## Cinnamaldehyde

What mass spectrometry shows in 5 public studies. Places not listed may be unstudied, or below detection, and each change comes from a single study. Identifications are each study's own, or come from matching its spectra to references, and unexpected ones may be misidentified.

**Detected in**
urine (Homo sapiens) — 1 study
saliva (Homo sapiens) — 1 study
feces (Homo sapiens) — 1 study
flag leaf (Oryza sativa) — 1 study

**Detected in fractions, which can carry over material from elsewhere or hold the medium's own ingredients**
cultured cells, culture medium (Bacteroides caecimuris) — 1 study
cultured cells, culture medium (Clostridium innocuum) — 1 study
cultured cells, culture medium (Enterococcus faecalis) — 1 study
cultured cells, culture medium (Limosilactobacillus reuteri) — 1 study
cultured cells, culture medium (Muribaculum intestinale) — 1 study